Arabidopsis thaliana NLE1 Notchless protein homolog

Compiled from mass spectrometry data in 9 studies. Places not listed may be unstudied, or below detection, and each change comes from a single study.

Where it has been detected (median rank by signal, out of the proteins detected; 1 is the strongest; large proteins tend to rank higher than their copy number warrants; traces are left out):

- mature pollen [#1900 of 3700 (1 study)]
- cell suspension culture [#2900 of 4800 (1 study)]
- root [#4300 of 7800 (2 studies, 4000 to 4700)]
- seedling [#4200 of 6100 (1 study)]

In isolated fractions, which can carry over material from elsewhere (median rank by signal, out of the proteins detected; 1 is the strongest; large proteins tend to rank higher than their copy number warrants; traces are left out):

- cultured cells, clathrin-coated vesicles [#950 of 3400 (1 study)]

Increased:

- phosphate vs phosphate-starved [Arabidopsis thaliana suspension cell cultures]: 3.6× (n=4)
- phosphite vs phosphate-starved [Arabidopsis thaliana suspension cell cultures]: 1.7× (n=4)
- phosphate vs phosphite [Arabidopsis thaliana suspension cell cultures]: 2× (n=4)
- imbibed (48 h) vs after-ripened seeds, monosomal fraction [seeds of Arabidopsis thaliana accession Col-0]: 4.2× (n=3)

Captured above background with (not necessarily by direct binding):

- SPL-GFP anti-GFP pull-down vs input [anti-GFP pull-downs from nuclear extracts of induced inflorescences of Arabidopsis thaliana pSPL:SPL-GFP pAP1:AP1-GR ap1 cal plants at 9 days after induction vs nuclear extracts of induced inflorescences of Arabidopsis thaliana pSPL:SPL-GFP pAP1:AP1-GR ap1 cal plants at 9 days after induction]: 8.6× (n=4)